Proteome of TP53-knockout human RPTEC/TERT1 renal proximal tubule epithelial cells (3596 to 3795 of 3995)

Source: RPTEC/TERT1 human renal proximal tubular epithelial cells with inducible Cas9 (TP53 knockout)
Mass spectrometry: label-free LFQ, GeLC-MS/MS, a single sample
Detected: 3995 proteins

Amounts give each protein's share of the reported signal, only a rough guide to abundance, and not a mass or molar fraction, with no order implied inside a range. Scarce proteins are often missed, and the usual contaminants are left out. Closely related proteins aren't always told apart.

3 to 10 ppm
symbol	protein id	description
AASS	Q9UDR5	Alpha-aminoadipic semialdehyde synthase, mitochondrial
ABCB1/ABCB4	P08183	ATP-dependent translocase ABCB1
ACSS2	Q9NR19	Acetyl-coenzyme A synthetase, cytoplasmic
AFAP1L1	Q8TED9	Actin filament-associated protein 1-like 1
AJUBA	Q96IF1	LIM domain-containing protein ajuba
AKAP1	Q92667	A-kinase anchor protein 1, mitochondrial
AKAP8L	Q9ULX6	A-kinase anchor protein 8-like
ALG13	Q9NP73	UDP-N-acetylglucosamine transferase subunit ALG13
ANAPC10	Q9UM13	Anaphase-promoting complex subunit 10
ANAPC5	Q9UJX4	Anaphase-promoting complex subunit 5
ANO6	Q4KMQ2	Anoctamin-6
ARFIP2	P53365	Arfaptin-2
ARHGEF5	Q12774	Rho guanine nucleotide exchange factor 5
ARMCX3	Q9UH62	Armadillo repeat-containing X-linked protein 3
ARPIN/AP3S2	Q7Z6K5	Arpin
ARRB1	P49407	Beta-arrestin-1
ASAP1	Q9ULH1	Arf-GAP with SH3 domain, ANK repeat and PH domain-containing protein 1
ATG7	O95352	Ubiquitin-like modifier-activating enzyme ATG7
ATM	Q13315	Serine-protein kinase ATM
BAZ1A	Q9NRL2	Bromodomain adjacent to zinc finger domain protein 1A
BIRC5	O15392	Baculoviral IAP repeat-containing protein 5
BPNT2	Q9NX62	Golgi-resident adenosine 3',5'-bisphosphate 3'-phosphatase
C14orf119	Q9NWQ9	Uncharacterized protein C14orf119
C3orf38	Q5JPI3	Uncharacterized protein C3orf38
C5orf24	Q7Z6I8	UPF0461 protein C5orf24
CACTIN	Q8WUQ7	Splicing factor Cactin
CAMK1	Q14012	Calcium/calmodulin-dependent protein kinase type 1
CCDC51	Q96ER9	Mitochondrial potassium channel
CCDC59	Q9P031	Thyroid transcription factor 1-associated protein 26
CCNB2	O95067	G2/mitotic-specific cyclin-B2
CCNT1	O60563	Cyclin-T1
CD274	Q9NZQ7	Programmed cell death 1 ligand 1
CDC16	Q13042	Cell division cycle protein 16 homolog
CDC26	Q8NHZ8	Anaphase-promoting complex subunit CDC26
CENPV	Q7Z7K6	Centromere protein V
CEP170B	Q9Y4F5	Centrosomal protein of 170 kDa protein B
CHMP7	Q8WUX9	Charged multivesicular body protein 7
CNOT11	Q9UKZ1	CCR4-NOT transcription complex subunit 11
CRELD1	Q96HD1	Protein disulfide isomerase CRELD1
CRYBG3	Q68DQ2	Very large A-kinase anchor protein
CTNNAL1	Q9UBT7	Alpha-catulin
DCUN1D5/DCUN1D4	Q9BTE7	DCN1-like protein 5
DHX8	Q14562	ATP-dependent RNA helicase DHX8
DNAJC17	Q9NVM6	DnaJ homolog subfamily C member 17
DOCK9	Q9BZ29	Dedicator of cytokinesis protein 9
DUS3L	Q96G46	tRNA-dihydrouridine(47) synthase [NAD(P)(+)]-like
EDC3	Q96F86	Enhancer of mRNA-decapping protein 3
EED	O75530	Polycomb protein EED
EFL1	Q7Z2Z2	Elongation factor-like GTPase 1
EIF2D	P41214	Eukaryotic translation initiation factor 2D
EIF4ENIF1	Q9NRA8	Eukaryotic translation initiation factor 4E transporter
EMC3	Q9P0I2	ER membrane protein complex subunit 3
ERCC3	P19447	General transcription and DNA repair factor IIH helicase/translocase subunit XPB
ERLEC1	Q96DZ1	Endoplasmic reticulum lectin 1
EVPL	Q92817	Envoplakin
EXOC6B	Q9Y2D4	Exocyst complex component 6B
FAH	P16930	Fumarylacetoacetase
FERMT1	Q9BQL6	Fermitin family homolog 1
FNTB	P49356	Protein farnesyltransferase subunit beta
FOCAD	Q5VW36	Focadhesin
FRMD6	Q96NE9	FERM domain-containing protein 6
FRMD8	Q9BZ67	FERM domain-containing protein 8
GAB1	Q13480	GRB2-associated-binding protein 1
GALNT10	Q86SR1	Polypeptide N-acetylgalactosaminyltransferase 10
GINS3	Q9BRX5	DNA replication complex GINS protein PSF3
GINS4	Q9BRT9	DNA replication complex GINS protein SLD5
GLTP	Q9NZD2	Glycolipid transfer protein
GOLPH3L	Q9H4A5	Golgi phosphoprotein 3-like
GOLT1B	Q9Y3E0	Vesicle transport protein GOT1B
GPATCH4	Q5T3I0	G patch domain-containing protein 4
GPN1	Q9HCN4	GPN-loop GTPase 1
GPX8	Q8TED1	Probable glutathione peroxidase 8
HAUS7	Q99871	HAUS augmin-like complex subunit 7
HEATR3	Q7Z4Q2	HEAT repeat-containing protein 3
HOMER2	Q9NSB8	Homer protein homolog 2
HSPA13	P48723	Heat shock 70 kDa protein 13
INIP	Q9NRY2	SOSS complex subunit C
INTS4	Q96HW7	Integrator complex subunit 4
ISCU	Q9H1K1	Iron-sulfur cluster assembly enzyme ISCU
ITGA1	P56199	Integrin alpha-1
ITPRIP	Q8IWB1	Inositol 1,4,5-trisphosphate receptor-interacting protein
KAT7	O95251	Histone acetyltransferase KAT7
KCMF1	Q9P0J7	E3 ubiquitin-protein ligase KCMF1
KIAA0319L	Q8IZA0	Dyslexia-associated protein KIAA0319-like protein
KIAA1217	Q5T5P2	Sickle tail protein homolog
KIAA2013	Q8IYS2	Uncharacterized protein KIAA2013
LANCL2	Q9NS86	LanC-like protein 2
LENG1	Q96BZ8	Leukocyte receptor cluster member 1
LTBP4	Q8N2S1	Latent-transforming growth factor beta-binding protein 4
MAP3K4	Q9Y6R4	Mitogen-activated protein kinase kinase kinase 4
MAP7	Q14244	Ensconsin
MARK3/MARK4	P27448	MAP/microtubule affinity-regulating kinase 3
MED20	Q9H944	Mediator of RNA polymerase II transcription subunit 20
MELK	Q14680	Maternal embryonic leucine zipper kinase
MOSPD2	Q8NHP6	Motile sperm domain-containing protein 2
MRPL22	Q9NWU5	Large ribosomal subunit protein uL22m
MRPL53	Q96EL3	Large ribosomal subunit protein mL53
MRPS34	P82930	Small ribosomal subunit protein mS34
MSRA	Q9UJ68	Mitochondrial peptide methionine sulfoxide reductase
MTFP1	Q9UDX5	Mitochondrial fission process protein 1
MTG1	Q9BT17	Mitochondrial ribosome-associated GTPase 1
MYO18A	Q92614	Unconventional myosin-XVIIIa
NAA30	Q147X3	N-alpha-acetyltransferase 30
NCDN	Q9UBB6	Neurochondrin
NCK1	P16333	SH2/SH3 adapter protein NCK1
NCKIPSD	Q9NZQ3	NCK-interacting protein with SH3 domain
NDC1	Q9BTX1	Nucleoporin NDC1
NDE1	Q9NXR1	Nuclear distribution protein nudE homolog 1
NDUFA11	Q86Y39	NADH dehydrogenase [ubiquinone] 1 alpha subcomplex subunit 11
NDUFAF4	Q9P032	NADH dehydrogenase [ubiquinone] 1 alpha subcomplex assembly factor 4
NECTIN2	Q92692	Nectin-2
NFKBIE	O00221	NF-kappa-B inhibitor epsilon
NFYB	P25208	Nuclear transcription factor Y subunit beta
NLRP2/NLRP7	Q9NX02	NACHT, LRR and PYD domains-containing protein 2
NMRAL1	Q9HBL8	NmrA-like family domain-containing protein 1
NMT2	O60551	Glycylpeptide N-tetradecanoyltransferase 2
NSUN5/NSUN5P2/NSUN5P1	Q96P11	28S rRNA (cytosine-C(5))-methyltransferase
NTPCR	Q9BSD7	Cancer-related nucleoside-triphosphatase
NUB1	Q9Y5A7	NEDD8 ultimate buster 1
OVCA2	Q8WZ82	Esterase OVCA2
PARN	O95453	Poly(A)-specific ribonuclease PARN
PCYT2	Q99447	Ethanolamine-phosphate cytidylyltransferase
PDPK1/PDPK2P	O15530	3-phosphoinositide-dependent protein kinase 1
PEX11B	O96011	Peroxisomal membrane protein 11B
PGM2L1	Q6PCE3	Glucose 1,6-bisphosphate synthase
PHACTR4	Q8IZ21	Phosphatase and actin regulator 4
PIK3C2A	O00443	Phosphatidylinositol 4-phosphate 3-kinase C2 domain-containing subunit alpha
PINX1/SOX7	Q96BK5	PIN2/TERF1-interacting telomerase inhibitor 1
POLR1F	Q3B726	DNA-directed RNA polymerase I subunit RPA43
POLR2D	O15514	DNA-directed RNA polymerase II subunit RPB4
POLR3C	Q9BUI4	DNA-directed RNA polymerase III subunit RPC3
POP7	O75817	Ribonuclease P protein subunit p20
PPP2R2D	Q66LE6	Serine/threonine-protein phosphatase 2A 55 kDa regulatory subunit B delta isoform
PRIM2	P49643	DNA primase large subunit
PRKD2	Q9BZL6	Serine/threonine-protein kinase D2
PRPF38B	Q5VTL8	Pre-mRNA-splicing factor 38B
PRSS23	O95084	Serine protease 23
PTPN13	Q12923	Tyrosine-protein phosphatase non-receptor type 13
Q6ZSR9	Q6ZSR9	Uncharacterized protein FLJ45252
RASA2	Q15283	Ras GTPase-activating protein 2
RASSF8	Q8NHQ8	Ras association domain-containing protein 8
RBBP9	O75884	Serine hydrolase RBBP9
RBM6	P78332	RNA-binding protein 6
RCC1L	Q96I51	RCC1-like G exchanging factor-like protein
RETSAT	Q6NUM9	All-trans-retinol 13,14-reductase
ROMO1	P60602	Reactive oxygen species modulator 1
SAAL1	Q96ER3	Protein SAAL1
SBF1	O95248	Myotubularin-related protein 5
SCD	O00767	Stearoyl-CoA desaturase
SEMA3C	Q99985	Semaphorin-3C
SFT2D3	Q587I9	Vesicle transport protein SFT2C
SH3BP1	Q9Y3L3	SH3 domain-binding protein 1
SKA2	Q8WVK7	Spindle and kinetochore-associated protein 2
SLC12A2	P55011	Solute carrier family 12 member 2
SMURF2	Q9HAU4	E3 ubiquitin-protein ligase SMURF2
SNX17	Q15036	Sorting nexin-17
STK38	Q15208	Serine/threonine-protein kinase 38
SURF6	O75683	Surfeit locus protein 6
TAF6	P49848	Transcription initiation factor TFIID subunit 6
TASOR	Q9UK61	Protein TASOR
TATDN1	Q6P1N9	Deoxyribonuclease TATDN1
TCEAL4/TCEAL2	Q96EI5	Transcription elongation factor A protein-like 4
TGFB2	P61812	Transforming growth factor beta-2 proprotein
TIMM23/TIMM23B	O14925	Mitochondrial import inner membrane translocase subunit Tim23
TIMM29	Q9BSF4	Mitochondrial import inner membrane translocase subunit Tim29
TMOD1	P28289	Tropomodulin-1
TRAPPC8	Q9Y2L5	Trafficking protein particle complex subunit 8
TRMT1	Q9NXH9	tRNA (guanine(26)-N(2))-dimethyltransferase
TRRAP	Q9Y4A5	Transformation/transcription domain-associated protein
TTC4	O95801	Tetratricopeptide repeat protein 4
TTK	P33981	Dual specificity protein kinase TTK
TXNL4A	P83876	Thioredoxin-like protein 4A
UBR7	Q8N806	Putative E3 ubiquitin-protein ligase UBR7
UBXN7	O94888	UBX domain-containing protein 7
UGGT2	Q9NYU1	UDP-glucose:glycoprotein glucosyltransferase 2
USP19	O94966	Ubiquitin carboxyl-terminal hydrolase 19
VAC14	Q08AM6	Protein VAC14 homolog
VCPIP1	Q96JH7	Deubiquitinating protein VCPIP1
VMA12	Q8N511	Vacuolar ATPase assembly protein VMA12
VPS33B	Q9H267	Vacuolar protein sorting-associated protein 33B
VRK1	Q99986	Serine/threonine-protein kinase VRK1
WAC	Q9BTA9	WW domain-containing adapter protein with coiled-coil
WASHC2C	Q9Y4E1	WASH complex subunit 2C
WDR11	Q9BZH6	WD repeat-containing protein 11
WDR47	O94967	WD repeat-containing protein 47
WDR55	Q9H6Y2	WD repeat-containing protein 55
WDR81	Q562E7	WD repeat-containing protein 81
WRNIP1	Q96S55	ATPase WRNIP1
XPO6	Q96QU8	Exportin-6
XRCC4	Q13426	DNA repair protein XRCC4
XRN1	Q8IZH2	5'-3' exoribonuclease 1
YAF2	Q8IY57	YY1-associated factor 2
YJU2	Q9BW85	Splicing factor YJU2
YTHDF1	Q9BYJ9	YTH domain-containing family protein 1
ZC3H7A	Q8IWR0	Zinc finger CCCH domain-containing protein 7A
ZC3H7B	Q9UGR2	Zinc finger CCCH domain-containing protein 7B
ZC3HC1	Q86WB0	Zinc finger C3HC-type protein 1
ZFAND1	Q8TCF1	AN1-type zinc finger protein 1
ZFAND6	Q6FIF0	AN1-type zinc finger protein 6
ZMYND8	Q9ULU4	MYND-type zinc finger-containing chromatin reader ZMYND8